PRDX4 (Peroxiredoxin-4) in Bos taurus [Q9BGI2]

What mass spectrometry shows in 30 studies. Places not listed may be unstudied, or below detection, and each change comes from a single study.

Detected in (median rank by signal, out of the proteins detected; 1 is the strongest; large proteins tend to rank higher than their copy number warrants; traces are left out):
* testis; rank 40 of 4400 (1 study)
* cumulus cells; rank 79 of 2100 (1 study)
* 8-12 cell embryo; rank 98 of 1600 (1 study)
* 4-6 cell embryo; rank 130 of 1600 (1 study)
* granulosa cells; rank 250 of 4100 (1 study)
* embryo; rank 170 of 1700 (1 study)
* submandibular gland; rank 230 of 3100 (1 study)
* corpus luteum; rank 190 of 1700 (1 study)
* anterior pituitary; rank 300 of 3800 (1 study)
* oocytes; rank 130 of 700 (2 studies, 83 to 180)
* liver; rank 160 of 720 (1 study)
* skeletal muscle; rank 190 of 940 (1 study)
* myoblasts; rank 690 of 4800 (1 study)
* kefir (microbial community with Bos taurus); rank 240 of 390 (1 study)
* milk; rank 260 of 400 (1 study)
* milk somatic cells; rank 510 of 1500 (1 study)
* blastocyst; rank 630 of 2200 (2 studies, 280 to 980)
* cottage cheese (microbial community with Bos taurus); rank 380 of 700 (1 study)
* vitreous humor; rank 530 of 1200 (1 study)
* soft palate epithelial cells (Bos taurus with Foot-and-mouth disease virus); rank 900 of 2400 (1 study)
* endometrial epithelial cells; rank 900 of 1700 (1 study)
* kidney; rank 1600 of 5200 (1 study)
* Brie cheese (microbial community with Bos taurus); rank 870 of 1400 (1 study)
* peripheral blood lymphocytes; rank 1200 of 1900 (1 study)
* sperm; rank 1200 of 2100 (2 studies, 1100 to 1300)
* rumen epithelium; rank 1700 of 3000 (1 study)
* arcuate nucleus; rank 2400 of 4300 (1 study)

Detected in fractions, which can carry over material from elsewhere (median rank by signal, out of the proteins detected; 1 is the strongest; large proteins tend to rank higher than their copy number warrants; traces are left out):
* oviduct, decellularized extracellular matrix; rank 40 of 2500 (1 study)
* endometrium, decellularized extracellular matrix; rank 41 of 1900 (1 study)
* ovarian cortex, decellularized extracellular matrix; rank 43 of 1900 (1 study)
* ovarian medulla, decellularized extracellular matrix; rank 53 of 2200 (1 study)
* uterine fluid, extracellular vesicles; rank 140 of 2100 (1 study)
* rod outer segments, membranes; rank 300 of 2900 (1 study)
* lens cortex, insoluble fraction; rank 240 of 800 (1 study)
* seminal plasma, extracellular vesicles; rank 480 of 1800 (1 study)
* heart, mitochondria; rank 990 of 3500 (1 study)

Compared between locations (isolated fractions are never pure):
* outer cortex region 1 vs outer cortex region 2 — soluble fraction of lens cortex fiber cells from bovine lenses — 1.5x higher (n=4)
* outer cortex region 2 vs inner cortex — insoluble fraction of lens cortex fiber cells from bovine lenses — 2.1x lower (n=4)